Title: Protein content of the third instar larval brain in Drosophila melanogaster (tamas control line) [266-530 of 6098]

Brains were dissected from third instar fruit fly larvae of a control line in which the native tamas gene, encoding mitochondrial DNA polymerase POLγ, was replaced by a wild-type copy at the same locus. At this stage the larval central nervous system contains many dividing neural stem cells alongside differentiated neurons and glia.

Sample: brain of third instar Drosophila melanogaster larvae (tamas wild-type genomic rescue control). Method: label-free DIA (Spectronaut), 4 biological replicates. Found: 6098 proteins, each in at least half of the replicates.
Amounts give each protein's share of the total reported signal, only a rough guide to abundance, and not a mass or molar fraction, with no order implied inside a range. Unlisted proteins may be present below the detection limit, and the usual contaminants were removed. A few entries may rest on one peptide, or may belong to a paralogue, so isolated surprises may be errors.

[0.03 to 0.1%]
* 26-29-p – 26-29kD-proteinase
* Acaa – HL08109p
* Acat1 – Acetyl-CoA acetyltransferase 1, isoform A
* Ahcy – Adenosylhomocysteinase
* Ak2 – Adenylate kinase 2
* AlaRS – Alanine--tRNA ligase, cytoplasmic
* alpha-KGDHC – Dihydrolipoyllysine-residue succinyltransferase component of 2-oxoglutarate dehydrogenase complex, mitochondrial
* alphaSnap – Alpha-soluble NSF attachment protein
* ALT – alanine transaminase
* Ank2 – Ankyrin 2, isoform U
* anon-WO0118547.398 – LD45254p
* anon-WO0172774.89 – Uncharacterized protein, isoform A
* Anp32a – Acidic leucine-rich nuclear phosphoprotein 32 family member A
* Aos1 – Activator of SUMO 1
* AP-1-2beta – AP complex subunit beta
* AP-2alpha – AP-2 complex subunit alpha
* Ars2 – Serrate RNA effector molecule homolog
* ATPCL – ATP-citrate synthase
* ATPsyndelta – ATP synthase, delta subunit, isoform A
* ATPsynG – ATP synthase subunit
* Bacc – Bacchus
* baf – Barrier-to-autointegration factor
* Bap55 – Brahma associated protein 55kD
* BcDNA:RE02926 – GEO07233p1
* BcDNA:RH17411 – GEO09647p1
* BcDNA:RH27395 – Uncharacterized protein, isoform N
* bel – ATP-dependent RNA helicase bel
* BEST:GH11240 – 5-aminoimidazole-4-carboxamide ribonucleotide formyltransferase
* beta'COP – Coatomer subunit beta'
* beta-Spec – Spectrin beta chain
* bnb – Protein bangles and beads
* c11.1 – C11.1, isoform A
* CalpB – Calpain-B
* CaMKII – Calcium/calmodulin-dependent protein kinase type II alpha chain
* Capr – Caprin homolog
* capt – Adenylyl cyclase-associated protein
* CCT1 – T-complex protein 1 subunit alpha
* CCT4 – T-complex protein 1 subunit delta
* CCT6 – Chaperonin containing TCP1 subunit 6
* CCT7 – T-complex protein 1 subunit eta
* CG11005 – LD44221p
* CG3760 – Protein CDV3 homolog
* cher – Filamin-A
* Chro – Chromator, isoform A
* cl – Thioredoxin domain-containing protein 17
* Cndp2 – Carnosine dipeptidase 2, isoform A
* Cnx99A – Calnexin 99A, isoform A
* cora – Protein 4.1 homolog
* COX4 – Cytochrome c oxidase subunit 4
* COX5A – Cytochrome c oxidase subunit 5A, mitochondrial
* COX5B – Cytochrome c oxidase subunit 5B, isoform A
* COX6B – Cytochrome c oxidase subunit
* COX7A – Cytochrome c oxidase subunit 7A, mitochondrial
* Cpsf6 – Cleavage and polyadenylation specificity factor subunit 6
* CRMP – dihydropyrimidinase
* crq – Protein croquemort
* cype – Cyclope, isoform A
* Cyt-b5 – Cytochrome b5
* DCTN2-p50 – Dynactin subunit 2
* Dhc64C – Dynein heavy chain 64C, isoform I
* Dhpr – Dihydropteridine reductase
* dHspB8 – LD37169p
* Dip-B – Dipeptidase B, isoform A
* Dmel\CG11151 – GEO07753p1
* Dmel\CG1236 – Glyoxylate reductase/hydroxypyruvate reductase
* Dmel\CG3397 – GH17980p
* Dmel\CG5355 – Prolyl endopeptidase
* Dmel\CG5554 – Thioredoxin-related transmembrane protein 1
* Dmel\CG5787 – LD23647p
* Dmel\CG6180 – GH25425p
* Dmel\CG6891 – Coactosin-like protein
* Dmel\CG9391 – Inositol-1-monophosphatase
* Dp1 – Dodeca-satellite-binding protein 1, isoform A
* DppIII – Dipeptidyl peptidase 3
* Dscam1 – Down syndrome cell adhesion molecule 1, isoform BL
* Eb1 – Microtubule-associated protein RP/EB family member 1
* eIF1 – Eukaryotic translation initiation factor eIF1
* eIF3a – Eukaryotic translation initiation factor 3 subunit A
* eIF3c – Eukaryotic translation initiation factor 3 subunit C
* eIF3d1 – Eukaryotic translation initiation factor 3 subunit D-1
* eIF3g1 – Eukaryotic translation initiation factor 3 subunit G-1
* eIF3h – Eukaryotic translation initiation factor 3 subunit H
* eIF3i – Eukaryotic translation initiation factor 3 subunit I
* eIF3k – Eukaryotic translation initiation factor 3 subunit K
* eIF3m – Eukaryotic translation initiation factor 3 subunit M
* eIF4B – Eukaryotic initiation factor 4B
* eIF4G1 – Eukaryotic translation initiation factor 4G1, isoform A
* emb – Exportin-1
* eRF1 – Eukaryotic peptide chain release factor subunit 1
* ETFB – Electron transfer flavoprotein subunit beta
* Fas1 – Fasciclin 1, isoform D
* Fdh – Alcohol dehydrogenase class-3
* Fer1HCH – Ferritin heavy chain
* Fer2LCH – Ferritin light chain
* Fib – rRNA 2'-O-methyltransferase fibrillarin
* Fkbp39 – 39 kDa FK506-binding nuclear protein
* Fkbp59 – FK506-binding protein 59
* Fmr1 – Fmr1, isoform G
* Gad1 – Glutamate decarboxylase
* Gar1 – H/ACA ribonucleoprotein complex subunit 1
* Gbeta13F – Guanine nucleotide-binding protein subunit beta-1
* GH07925p – Short/branched chain specific acyl-CoA dehydrogenase, mitochondrial
* glo – AT27789p
* Glt – Glutactin
* GlyRS – Glycine--tRNA ligase
* Got2 – Aspartate aminotransferase
* GRP170 – EG:25E8.1 protein
* GS – Glutamate synthase (NADH)
* Gs1 – Glutamine synthetase 1, mitochondrial
* GstD1 – Glutathione S-transferase D1
* GstE12 – Glutathione S transferase E12, isoform A
* GstO3 – Glutathione S transferase O3
* GstS1 – Glutathione S-transferase S1
* GstZ2 – Probable maleylacetoacetate isomerase 2
* Hex-A – Phosphotransferase
* His3.3A/His3.3B – Histone H3.3A
* hnRNP – Uncharacterized protein, isoform B
* HnRNP-K – Heterogeneous nuclear ribonucleoprotein K, isoform C
* Hsc70-1 – Heat shock 70 kDa protein cognate 1
* Hsp26 – Heat shock protein 26
* Idgf4 – Chitinase-like protein Idgf4
* IleRS – Isoleucyl-tRNA synthetase
* Imp – IGF-II mRNA-binding protein, isoform L
* Karybeta3 – FI07923p
* Kr-h2 – Krueppel homolog 2
* kra – Protein krasavietz
* La – La protein homolog
* Lam – Lamin Dm0
* levy – Levy, isoform A
* List – Transporter
* lwr – Dorsal interacting protein 4
* mahe – RNA helicase
* mbf1 – Multiprotein Bridging Factor 1
* Mdh1 – Malate dehydrogenase
* MFS3 – Major facilitator superfamily transporter 3
* mldr – Mitochondrial ribonuclease P catalytic subunit
* mRpL12 – GM03767p
* mRpS33 – Small ribosomal subunit protein mS33
* muc – Dihydrolipoamide acetyltransferase component of pyruvate dehydrogenase complex
* Nap1 – LD21576p
* Nasp – Nuclear autoantigenic sperm protein homolog
* ND-13A – NADH dehydrogenase [ubiquinone] iron-sulfur protein 6, mitochondrial
* ND-23 – NADH dehydrogenase (ubiquinone) 23 kDa subunit
* ND-51 – NADH dehydrogenase [ubiquinone] flavoprotein 1, mitochondrial
* ND-75 – NADH-ubiquinone oxidoreductase 75 kDa subunit, mitochondrial
* ND-MWFE – Complex I-MWFE
* NHP2 – H/ACA ribonucleoprotein complex subunit 2
* Nmt – Glycylpeptide N-tetradecanoyltransferase
* nonA – Protein no-on-transient A
* Nop56 – Nucleolar protein 56
* Nrg – Neuroglian
* Nsf2 – Vesicle-fusing ATPase 2
* nSyb – Neuronal synaptobrevin
* Nup358 – E3 SUMO-protein ligase RanBP2
* Nup50 – Nuclear pore complex protein Nup50
* Nurf-38 – Inorganic diphosphatase
* O-fut1 – GDP-fucose protein O-fucosyltransferase 1
* Osbp – Oxysterol-binding protein
* OstDelta – Dolichyl-diphosphooligosaccharide--protein glycosyltransferase subunit 2
* P32 – CG6459 protein
* PCB – Pyruvate carboxylase
* Pen – Importin subunit alpha
* Pep – Zinc finger protein on ecdysone puffs
* Pgi – Glucose-6-phosphate isomerase
* Phb1 – Prohibitin 1
* Phb2 – Prohibitin
* phtm – Cytochrome P450 306a1
* pod1 – Coronin
* pont – RuvB-like helicase 1
* Prim1 – DNA primase small subunit
* Prosalpha1 – Proteasome subunit alpha type-6
* Prosalpha2 – Proteasome subunit alpha type-2
* Prosalpha3 – Proteasome subunit alpha type-4
* Prosalpha5 – Proteasome subunit alpha type-5
* Prosbeta3 – Proteasome subunit beta type-3
* Prosbeta4 – Proteasome subunit beta
* Prosbeta5 – Proteasome subunit beta
* Prosbeta7 – Proteasome subunit beta type-4
* Prx3 – Thioredoxin-dependent peroxide reductase, mitochondrial
* Prx5 – Peroxiredoxin-5
* Psa – Puromycin-sensitive aminopeptidase
* pzg – LD15904p
* r – Multifunctional protein r
* Rab1 – FI01544p
* Rad23 – UV excision repair protein RAD23
* RanBP3 – Ran binding protein 3, isoform B
* RanGAP – Ran GTPase-activating protein
* Ref1 – LD24793p
* RFeSP – Cytochrome b-c1 complex subunit Rieske, mitochondrial
* RhoGDI – Rho GDP-dissociation inhibitor 3
* rin – AT27578p
* RpL13A – Large ribosomal subunit protein uL13
* RpL15 – Large ribosomal subunit protein eL15
* RpL18 – Large ribosomal subunit protein eL18
* RpL30 – 60S ribosomal protein L30
* RpL32 – Large ribosomal subunit protein eL32
* RpL34a – 60S ribosomal protein L34
* RpL35 – 60S ribosomal protein L35
* RpL36 – Large ribosomal subunit protein eL36
* RpL37-1 – Large ribosomal subunit protein eL37A
* Rpn1 – 26S proteasome non-ATPase regulatory subunit 2
* Rpn11 – 26S proteasome non-ATPase regulatory subunit 14
* Rpn2 – 26S proteasome non-ATPase regulatory subunit 1
* Rpn3 – Probable 26S proteasome non-ATPase regulatory subunit 3
* Rpn5 – GH11341p
* Rpn6 – 26S proteasome non-ATPase regulatory subunit 11
* Rpn7 – 26S proteasome non-ATPase regulatory subunit 6
* Rpn8 – 26S proteasome non-ATPase regulatory subunit 7
* RpS15Aa – Small ribosomal subunit protein uS8A
* RpS23 – Small ribosomal subunit protein uS12
* RpS24 – 40S ribosomal protein S24
* RpS26 – Small ribosomal subunit protein eS26
* RpS27 – 40S ribosomal protein S27
* Rpt3 – 26S proteasome regulatory complex subunit p48A
* Rpt4 – Regulatory particle triple-A ATPase 4
* Rpt5 – 26S proteasome regulatory complex subunit p50
* Rtnl1 – Reticulon-like protein
* Sap47 – Synapse-associated protein of 47 kDa
* Scsalpha1 – Succinate--CoA ligase [ADP/GDP-forming] subunit alpha, mitochondrial
* ScsbetaA – Succinate--CoA ligase
* SdhA – Succinate dehydrogenase [ubiquinone] flavoprotein subunit, mitochondrial
* SdhB – Succinate dehydrogenase [ubiquinone] iron-sulfur subunit, mitochondrial
* SERCA – Calcium-transporting ATPase sarcoplasmic/endoplasmic reticulum type
* SerRS – Seryl-tRNA synthetase
* Set – Protein SET
* SF2 – Splicing factor, arginine/serine-rich 1
* Sgs5 – Salivary glue protein Sgs-5
* Sgs7 – Salivary glue protein Sgs-7
* Sgt – LD24721p
* Slh – Protein sly1 homolog
* SmB – Small nuclear ribonucleoprotein-associated protein B
* SmE – Probable small nuclear ribonucleoprotein E
* SNRPG – Probable small nuclear ribonucleoprotein G
* Sod2 – Superoxide dismutase [Mn], mitochondrial
* Spp – SD07518p
* SrpRbeta – Signal recognition particle receptor subunit beta
* Ssadh – Succinate-semialdehyde dehydrogenase
* Ssb-c31a – RNA polymerase II transcriptional coactivator
* SsRbeta – Translocon-associated protein subunit beta
* Stip1 – Stress-induced-phosphoprotein 1
* svr – Carboxypeptidase D
* Taldo – Probable transaldolase
* Tapdelta – Signal sequence receptor subunit delta
* ThrRS – Threonyl-tRNA synthetase
* Tina-1 – Troponin C-akin-1 protein
* Tmem214 – AT01533p
* Top2 – DNA topoisomerase 2
* TppII – Tripeptidyl-peptidase 2
* twr – Signal peptidase complex catalytic subunit SEC11
* Txl – AT08565p
* TyrRS – Tyrosine--tRNA ligase
* und – Methionine aminopeptidase 2
* Usp14 – Ubiquitin carboxyl-terminal hydrolase
* vap – GH13542p
* Vap33 – LD30122p
* VGlut2 – Sialin
* Vha68-1 – V-type proton ATPase catalytic subunit A isoform 1
* VhaSFD – V-type proton ATPase subunit H
* vig2 – SD06613p
* vkg – Viking, isoform A
* Vps13D – Intermembrane lipid transfer protein Vps13D
* Vps4 – Vesicle-fusing ATPase
* wal – Electron transfer flavoprotein subunit alpha
* x16 – Serine/arginine-rich splicing factor x16
* zip – Zipper, isoform C